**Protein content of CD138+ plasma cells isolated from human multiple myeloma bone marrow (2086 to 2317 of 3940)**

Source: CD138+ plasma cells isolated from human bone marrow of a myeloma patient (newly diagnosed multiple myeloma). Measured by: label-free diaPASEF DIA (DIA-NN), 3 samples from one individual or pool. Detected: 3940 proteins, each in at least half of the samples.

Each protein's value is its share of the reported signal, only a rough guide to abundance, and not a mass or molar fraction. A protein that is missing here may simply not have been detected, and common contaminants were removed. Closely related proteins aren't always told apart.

| Gene name | Description | Share (ppm) |
| --- | --- | --- |
| EMC2 | ER membrane protein complex subunit 2 | 64 |
| LZTFL1 | Leucine zipper transcription factor-like protein 1 | 64 |
| RPP25 | Ribonuclease P protein subunit p25 | 64 |
| RIOX2 | Ribosomal oxygenase 2 | 64 |
| PRKCA | Protein kinase C alpha type | 64 |
| POLR2A | DNA-directed RNA polymerase II subunit RPB1 | 64 |
| APOBEC3F | DNA dC->dU-editing enzyme APOBEC-3F | 64 |
| EIF1AY | Eukaryotic translation initiation factor 1A, Y-chromosomal | 64 |
| AHSA1 | Activator of 90 kDa heat shock protein ATPase homolog 1 | 64 |
| WTAP | Pre-mRNA-splicing regulator WTAP | 64 |
| ARFGAP1 | ADP-ribosylation factor GTPase-activating protein 1 | 64 |
| ZW10 | Centromere/kinetochore protein zw10 homolog | 63 |
| NUP188 | Nucleoporin NUP188 | 63 |
| WDR5 | WD repeat-containing protein 5 | 63 |
| PRPF6 | Pre-mRNA-processing factor 6 | 63 |
| SUCLA2 | Succinate--CoA ligase [ADP-forming] subunit beta, mitochondrial | 63 |
| HSCB | Iron-sulfur cluster co-chaperone protein HscB | 63 |
| MAPK14 | Mitogen-activated protein kinase 14 | 63 |
| TBC1D17 | TBC1 domain family member 17 | 63 |
| TRIP11 | Thyroid receptor-interacting protein 11 | 63 |
| TUBGCP2 | Gamma-tubulin complex component 2 | 63 |
| MRPL14 | Large ribosomal subunit protein uL14m | 63 |
| TMEM126A | Transmembrane protein 126A | 63 |
| OGA | Protein O-GlcNAcase | 63 |
| AP2B1 | AP-2 complex subunit beta | 63 |
| VARS2 | Valine--tRNA ligase, mitochondrial | 63 |
| TMEM43 | Transmembrane protein 43 | 63 |
| UBA3 | NEDD8-activating enzyme E1 catalytic subunit | 63 |
| COPS3 | COP9 signalosome complex subunit 3 | 63 |
| AGK | Acylglycerol kinase, mitochondrial | 63 |
| ABRACL | Costars family protein ABRACL | 63 |
| OXA1L | Mitochondrial inner membrane protein OXA1L | 63 |
| AKAP9 | A-kinase anchor protein 9 | 63 |
| ABCF3 | ATP-binding cassette sub-family F member 3 | 63 |
| MSRB2 | Methionine-R-sulfoxide reductase B2, mitochondrial | 63 |
| GMDS | GDP-mannose 4,6 dehydratase | 63 |
| TXNDC11 | Thioredoxin domain-containing protein 11 | 63 |
| LNPK | Endoplasmic reticulum junction formation protein lunapark | 63 |
| PFDN4 | Prefoldin subunit 4 | 62 |
| AARS2 | Alanine--tRNA ligase, mitochondrial | 62 |
| SELENOS | Selenoprotein S | 62 |
| CPSF2 | Cleavage and polyadenylation specificity factor subunit 2 | 62 |
| ACSM3 | Acyl-coenzyme A synthetase ACSM3, mitochondrial | 62 |
| CTBP1 | C-terminal-binding protein 1 | 62 |
| PSMD13 | 26S proteasome non-ATPase regulatory subunit 13 | 62 |
| ARHGAP4 | Rho GTPase-activating protein 4 | 62 |
| LYRM4 | LYR motif-containing protein 4 | 62 |
| GPHN | Gephyrin | 62 |
| LASP1 | LIM and SH3 domain protein 1 | 62 |
| CHMP4A | Charged multivesicular body protein 4a | 62 |
| MTX2 | Metaxin-2 | 62 |
| DUSP23 | Dual specificity protein phosphatase 23 | 62 |
| TMUB1 | Transmembrane and ubiquitin-like domain-containing protein 1 | 62 |
| YTHDF3 | YTH domain-containing family protein 3 | 62 |
| SLC1A5 | Neutral amino acid transporter B(0) | 62 |
| HAX1 | HCLS1-associated protein X-1 | 62 |
| C8orf82 | UPF0598 protein C8orf82 | 62 |
| EMC7 | Endoplasmic reticulum membrane protein complex subunit 7 | 62 |
| SMARCA4 | SWI/SNF-related matrix-associated actin-dependent regulator of chromatin subfamily A member 4 | 62 |
| PTBP3 | Polypyrimidine tract-binding protein 3 | 62 |
| TMEM245 | Transmembrane protein 245 | 62 |
| SDF4 | 45 kDa calcium-binding protein | 61 |
| CAMP | Cathelicidin antimicrobial peptide | 61 |
| CLIC5 | Chloride intracellular channel protein 5 | 61 |
| SEC24D | Protein transport protein Sec24D | 61 |
| NELFA | Negative elongation factor A | 61 |
| TIMM10B | Mitochondrial import inner membrane translocase subunit Tim10 B | 61 |
| TIPRL | TIP41-like protein | 61 |
| UTP18 | U3 small nucleolar RNA-associated protein 18 homolog | 61 |
| QTRT1 | Queuine tRNA-ribosyltransferase catalytic subunit 1 | 61 |
| MTFR1L | Mitochondrial fission regulator 1-like | 61 |
| UFSP2 | Ufm1-specific protease 2 | 61 |
| SPOUT1 | 28S rRNA (uridine-N(3))-methyltransferase | 61 |
| TTLL12 | Tubulin--tyrosine ligase-like protein 12 | 61 |
| TENT5C | Terminal nucleotidyltransferase 5C | 61 |
| SLC25A13 | Electrogenic aspartate/glutamate antiporter SLC25A13, mitochondrial | 61 |
| MYO5A | Unconventional myosin-Va | 61 |
| HUWE1 | E3 ubiquitin-protein ligase HUWE1 | 61 |
| COMMD10 | COMM domain-containing protein 10 | 61 |
| RABGGTB | Geranylgeranyl transferase type-2 subunit beta | 61 |
| GPS1 | COP9 signalosome complex subunit 1 | 60 |
| SUPV3L1 | ATP-dependent RNA helicase SUPV3L1, mitochondrial | 60 |
| IPO9 | Importin-9 | 60 |
| BCAP29 | B-cell receptor-associated protein 29 | 60 |
| ERGIC2 | Endoplasmic reticulum-Golgi intermediate compartment protein 2 | 60 |
| PPP1R8 | Nuclear inhibitor of protein phosphatase 1 | 60 |
| ADSS2 | Adenylosuccinate synthetase isozyme 2 | 60 |
| YKT6 | Synaptobrevin homolog YKT6 | 60 |
| ZFR | Zinc finger RNA-binding protein | 60 |
| SUGP2 | SURP and G-patch domain-containing protein 2 | 60 |
| LY75 | Lymphocyte antigen 75 | 60 |
| REPS1 | RalBP1-associated Eps domain-containing protein 1 | 60 |
| HRG | Histidine-rich glycoprotein | 60 |
| ILKAP | Integrin-linked kinase-associated serine/threonine phosphatase 2C | 60 |
| NUP107 | Nuclear pore complex protein Nup107 | 60 |
| COPG2 | Coatomer subunit gamma-2 | 60 |
| EPB41 | Protein 4.1 | 60 |
| METAP1 | Methionine aminopeptidase 1 | 60 |
| LSM1 | U6 snRNA-associated Sm-like protein LSm1 | 60 |
| SLC25A24 | Mitochondrial adenyl nucleotide antiporter SLC25A24 | 60 |
| BPGM | Bisphosphoglycerate mutase | 59 |
| GOLIM4 | Golgi integral membrane protein 4 | 59 |
| APIP | Methylthioribulose-1-phosphate dehydratase | 59 |
| RNF113A | E3 ubiquitin-protein ligase RNF113A | 59 |
| PPP4R2 | Serine/threonine-protein phosphatase 4 regulatory subunit 2 | 59 |
| ARMC10 | Armadillo repeat-containing protein 10 | 59 |
| BACC1 | BPTF-associated chromatin complex component 1 | 59 |
| MRPS21 | Small ribosomal subunit protein bS21m | 59 |
| CHLSN | Protein cholesin | 59 |
| AKAP8L | A-kinase anchor protein 8-like | 59 |
| REPIN1 | DNA-binding protein REPIN1 | 59 |
| UFD1 | Ubiquitin recognition factor in ER-associated degradation protein 1 | 59 |
| FDX1 | Adrenodoxin, mitochondrial | 59 |
| MRPL23 | Large ribosomal subunit protein uL23m | 59 |
| IRGQ | Immunity-related GTPase family Q protein | 59 |
| ADGRE5 | Adhesion G protein-coupled receptor E5 | 59 |
| WDR36 | WD repeat-containing protein 36 | 59 |
| UCHL3 | Ubiquitin carboxyl-terminal hydrolase isozyme L3 | 59 |
| HMGN1 | Non-histone chromosomal protein HMG-14 | 59 |
| SURF4 | Surfeit locus protein 4 | 59 |
| ADI1 | Acireductone dioxygenase | 59 |
| PELP1 | Proline-, glutamic acid- and leucine-rich protein 1 | 58 |
| LPXN | Leupaxin | 58 |
| GLUL | Glutamine synthetase | 58 |
| ENOPH1 | Enolase-phosphatase E1 | 58 |
| ELL | RNA polymerase II elongation factor ELL | 58 |
| GMPS | GMP synthase [glutamine-hydrolyzing] | 58 |
| RASA1 | Ras GTPase-activating protein 1 | 58 |
| CHDH | Choline dehydrogenase, mitochondrial | 58 |
| TIMMDC1 | Complex I assembly factor TIMMDC1, mitochondrial | 58 |
| MRPL55 | Large ribosomal subunit protein mL55 | 58 |
| NUFIP2 | FMR1-interacting protein NUFIP2 | 58 |
| DFFA | DNA fragmentation factor subunit alpha | 58 |
| TBC1D15 | TBC1 domain family member 15 | 58 |
| MSTO1 | Protein misato homolog 1 | 58 |
| RBBP7 | Histone-binding protein RBBP7 | 58 |
| HEBP1 | Heme-binding protein 1 | 58 |
| AP1M1 | AP-1 complex subunit mu-1 | 58 |
| FLOT1 | Flotillin-1 | 58 |
| FAM50A | Protein FAM50A | 58 |
| SKIC3 | Superkiller complex protein 3 | 58 |
| RNF2 | E3 ubiquitin-protein ligase RING2 | 58 |
| COMMD3 | COMM domain-containing protein 3 | 58 |
| NCBP2 | Nuclear cap-binding protein subunit 2 | 58 |
| NDUFAF1 | Complex I intermediate-associated protein 30, mitochondrial | 57 |
| GGA2 | ADP-ribosylation factor-binding protein GGA2 | 57 |
| CISD3 | CDGSH iron-sulfur domain-containing protein 3, mitochondrial | 57 |
| TRAM1 | Translocating chain-associated membrane protein 1 | 57 |
| PTPN7 | Tyrosine-protein phosphatase non-receptor type 7 | 57 |
| MYL12B | Myosin regulatory light chain 12B | 57 |
| PLRG1 | Pleiotropic regulator 1 | 57 |
| SDF2 | Stromal cell-derived factor 2 | 57 |
| IPO4 | Importin-4 | 57 |
| ZBP1 | Z-DNA-binding protein 1 | 57 |
| UCHL5 | Ubiquitin carboxyl-terminal hydrolase isozyme L5 | 57 |
| RIDA | 2-iminobutanoate/2-iminopropanoate deaminase | 57 |
| MARS2 | Methionine--tRNA ligase, mitochondrial | 57 |
| CUX1 | Protein CASP | 57 |
| TBL1XR1 | F-box-like/WD repeat-containing protein TBL1XR1 | 57 |
| OCIAD2 | OCIA domain-containing protein 2 | 57 |
| MRPS5 | Small ribosomal subunit protein uS5m | 57 |
| POU2F1 | POU domain, class 2, transcription factor 1 | 57 |
| BTK | Tyrosine-protein kinase BTK | 57 |
| ARHGEF6 | Rho guanine nucleotide exchange factor 6 | 57 |
| EIF2D | Eukaryotic translation initiation factor 2D | 57 |
| QTRT2 | Queuine tRNA-ribosyltransferase accessory subunit 2 | 57 |
| RNF213 | E3 ubiquitin-protein ligase RNF213 | 56 |
| CSE1L | Exportin-2 | 56 |
| SLAMF1 | Signaling lymphocytic activation molecule | 56 |
| ZNHIT2 | Zinc finger HIT domain-containing protein 2 | 56 |
| DEF6 | Differentially expressed in FDCP 6 homolog | 56 |
| TMEM30A | Cell cycle control protein 50A | 56 |
| ZNF638 | Zinc finger protein 638 | 56 |
| XPO7 | Exportin-7 | 56 |
| KIF13B | Kinesin-like protein KIF13B | 56 |
| EIF2B5 | Translation initiation factor eIF2B subunit epsilon | 56 |
| INPP1 | Inositol polyphosphate 1-phosphatase | 56 |
| MBD2 | Methyl-CpG-binding domain protein 2 | 56 |
| POP7 | Ribonuclease P protein subunit p20 | 56 |
| CARMIL1 | F-actin-uncapping protein LRRC16A | 56 |
| STAU1 | Double-stranded RNA-binding protein Staufen homolog 1 | 56 |
| PLP2 | Proteolipid protein 2 | 56 |
| SLC25A1 | Tricarboxylate transport protein, mitochondrial | 56 |
| TSNAX | Translin-associated protein X | 56 |
| NUP133 | Nuclear pore complex protein Nup133 | 56 |
| SREK1IP1 | Protein SREK1IP1 | 56 |
| CD163 | Scavenger receptor cysteine-rich type 1 protein M130 | 56 |
| CTCF | Transcriptional repressor CTCF | 56 |
| ARL3 | ADP-ribosylation factor-like protein 3 | 56 |
| RRP12 | RRP12-like protein | 56 |
| CETN2 | Centrin-2 | 56 |
| RAB24 | Ras-related protein Rab-24 | 55 |
| ATM | Serine-protein kinase ATM | 55 |
| SNRPF | Small nuclear ribonucleoprotein F | 55 |
| CD2BP2 | CD2 antigen cytoplasmic tail-binding protein 2 | 55 |
| USE1 | Vesicle transport protein USE1 | 55 |
| DHX30 | ATP-dependent RNA helicase DHX30 | 55 |
| NUP54 | Nucleoporin p54 | 55 |
| TMF1 | TATA element modulatory factor | 55 |
| ZC3H14 | Zinc finger CCCH domain-containing protein 14 | 55 |
| PNO1 | RNA-binding protein PNO1 | 55 |
| CD40 | Tumor necrosis factor receptor superfamily member 5 | 55 |
| TXN2 | Thioredoxin, mitochondrial | 55 |
| EIF3F | Eukaryotic translation initiation factor 3 subunit F | 55 |
| SIAE | Sialate O-acetylesterase | 55 |
| KRAS | GTPase KRas | 55 |
| SNW1 | SNW domain-containing protein 1 | 55 |
| TLE5 | TLE family member 5 | 55 |
| ADO | 2-aminoethanethiol dioxygenase | 55 |
| ANKRD28 | Serine/threonine-protein phosphatase 6 regulatory ankyrin repeat subunit A | 55 |
| C5orf22 | UPF0489 protein C5orf22 | 55 |
| ALG9 | Alpha-1,2-mannosyltransferase ALG9 | 55 |
| PPID | Peptidyl-prolyl cis-trans isomerase D | 55 |
| TRMT2A | tRNA (uracil-5-)-methyltransferase homolog A | 55 |
| CYBB | NADPH oxidase 2 | 54 |
| ARIH1 | E3 ubiquitin-protein ligase ARIH1 | 54 |
| STXBP2 | Syntaxin-binding protein 2 | 54 |
| NRF1 | Nuclear respiratory factor 1 | 54 |
| SULT1A1 | Sulfotransferase 1A1 | 54 |
| RBM22 | Pre-mRNA-splicing factor RBM22 | 54 |
| HACD3 | Very-long-chain (3R)-3-hydroxyacyl-CoA dehydratase 3 | 54 |
| GIMAP4 | GTPase IMAP family member 4 | 54 |
| BAK1 | Bcl-2 homologous antagonist/killer | 54 |
| XPC | DNA repair protein complementing XP-C cells | 54 |
| MRI1 | Methylthioribose-1-phosphate isomerase | 54 |
| SNX12 | Sorting nexin-12 | 54 |
| CASP10 | Caspase-10 | 54 |
| NDRG3 | Protein NDRG3 | 54 |
| SNAP29 | Synaptosomal-associated protein 29 | 54 |
| PPIH | Peptidyl-prolyl cis-trans isomerase H | 54 |
| ARPP19 | cAMP-regulated phosphoprotein 19 | 54 |
| SLC33A1 | Acetyl-coenzyme A transporter 1 | 54 |